# Pseudomonas putida Malic enzyme (maeB) [Q88CU5]

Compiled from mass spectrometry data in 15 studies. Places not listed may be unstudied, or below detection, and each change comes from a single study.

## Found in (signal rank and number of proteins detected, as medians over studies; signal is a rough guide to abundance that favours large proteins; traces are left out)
  cultured cells  #50 of 2000 (14 studies, middle half 31 to 68)

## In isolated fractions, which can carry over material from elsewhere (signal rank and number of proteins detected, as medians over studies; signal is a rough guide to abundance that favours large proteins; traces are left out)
  cultured cells, membranes  #80 of 2400 (1 study)

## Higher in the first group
  0.2 mM NaF vs no NaF in crcB deletion — Pseudomonas putida KT2440 cells in early exponential growth — 1.7x (n=3)

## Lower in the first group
  isoprenol vs no isoprenol — Pseudomonas putida KT2440 strain HGL0496 cultured in M9 glucose medium — 1.6x (n=3)
  isoprenol vs no isoprenol — Pseudomonas putida KT2440 strain HGL0500 cultured in M9 glucose medium — 1.7x (n=3)
  isoprenol vs no isoprenol — Pseudomonas putida KT2440 strain HGL0638 cultured in M9 glucose medium — 1.7x (n=3)
  isoprenol vs no isoprenol — Pseudomonas putida KT2440 strain HGL0640 cultured in M9 glucose medium — 1.6x (n=3)
  acetate vs glucose as carbon source — Pseudomonas putida KT2440 wild-type strain cultures — 2x (n=3)
  glucose with acetate vs glucose alone — Pseudomonas putida KT2440 wild-type strain cultures — 2.7x (n=3)
  1 g/L isoprenol vs glucose — Pseudomonas putida KT2440 wild-type cells carrying plasmid pTE518 — 1.5x (n=2)
  2 g/L isoprenol vs glucose — Pseudomonas putida KT2440 wild-type cells carrying plasmid pTE518 — 1.5x (n=2)
  acetate vs glucose as sole carbon source — rhamnolipid-producing Pseudomonas putida JAG1 (KT2440 derivative) cells grown in M9 mineral medium — 2.2x (n=5)